# 26S proteasome regulatory subunit 7 (PSMC2), Sus scrofa [F1SB53]

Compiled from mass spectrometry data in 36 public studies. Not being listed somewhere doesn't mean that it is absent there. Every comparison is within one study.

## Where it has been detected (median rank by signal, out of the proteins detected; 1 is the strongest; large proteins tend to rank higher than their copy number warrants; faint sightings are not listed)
endometrium	no. 250 of 5100 (1 study)
pituitary gland	no. 300 of 6400 (1 study)
granulosa cells	no. 310 of 3700 (2 studies, 280 to 330)
peripheral blood mononuclear cells	no. 330 of 2800 (1 study)
IPEC-J2 cells	no. 290 of 2000 (1 study)
oocytes	no. 270 of 1700 (1 study)
pancreatic ductal organoids	no. 620 of 8300 (1 study)
left ventricle	no. 510 of 5000 (1 study)
left atrium	no. 570 of 5200 (1 study)
right ventricle	no. 580 of 5000 (1 study)
longissimus dorsi muscle	no. 590 of 5100 (1 study)
anterior pituitary cells	no. 700 of 6400 (1 study)
right atrium	no. 640 of 5200 (1 study)
IPEC-J2 cells (Sus scrofa with Salmonella enterica)	no. 410 of 2100 (1 study)
cerebral cortex	no. 610 of 4600 (1 study)
pancreas	no. 840 of 6500 (2 studies, 800 to 880)
airway leukocytes	no. 530 of 2400 (1 study)
caudate nucleus	no. 810 of 5100 (1 study)
lung	no. 750 of 4200 (2 studies, 550 to 960)
ileum	no. 700 of 3300 (1 study)
liver	no. 830 of 3700 (2 studies, 820 to 840)
skeletal muscle	no. 750 of 3000 (1 study)
kidney	no. 790 of 3300 (1 study)
lung lower lobe	no. 770 of 3200 (1 study)
lung	no. 750 of 2800 (2 studies, 490 to 1000)
sperm	no. 560 of 1500 (2 studies, 490 to 630)
heart left ventricle	no. 720 of 2400 (2 studies, 670 to 780)
heart	no. 550 of 1400 (1 study)
jejunum	no. 880 of 3500 (1 study)
lung upper lobe	no. 810 of 2900 (1 study)
distal colon	no. 890 of 3200 (1 study)
cecum	no. 990 of 3500 (1 study)
artery	no. 840 of 2100 (1 study)
duodenum	no. 1100 of 3500 (1 study)
sperm	no. 770 of 1700 (1 study)
fermented sausage (Sus scrofa with Lactococcus lactis)	no. 920 of 1900 (1 study)
breast	no. 980 of 2200 (1 study)
heart	no. 1000 of 2400 (1 study)
stomach fundus	no. 1000 of 2400 (1 study)
proximal colon	no. 1400 of 3500 (1 study)
small intestine submucosa	no. 860 of 1300 (1 study)
vocal fold	no. 1100 of 1600 (1 study)
stomach pylorus	no. 1800 of 3000 (1 study)

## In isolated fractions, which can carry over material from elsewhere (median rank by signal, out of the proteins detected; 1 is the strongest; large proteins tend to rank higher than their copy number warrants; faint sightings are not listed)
liver, microsomes	no. 400 of 1600 (1 study)
kidney, cytosol	no. 400 of 1600 (1 study)

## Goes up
6 months vs 0 months old, small-body Lijiang pigs [longissimus dorsi muscle of small-body Lijiang pigs]: 1.6-fold (n=3)